# Ndfip1 – NEDD4 family-interacting protein 1 in Rattus norvegicus

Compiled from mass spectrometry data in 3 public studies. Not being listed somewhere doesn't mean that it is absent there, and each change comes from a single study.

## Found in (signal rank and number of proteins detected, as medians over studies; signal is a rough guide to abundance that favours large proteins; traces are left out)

- glomerulus — rank 3300 of 6200 (1 study)
- kidney tubules — rank 3300 of 5900 (1 study)
- cultured neuronal cells — rank 3700 of 6300 (1 study)

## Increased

- membrane-enriched fraction of rat L6 myoblast cell line differentiated into myotubes | 7-day myotubes vs undifferentiated myoblasts | 1.4× (n=3)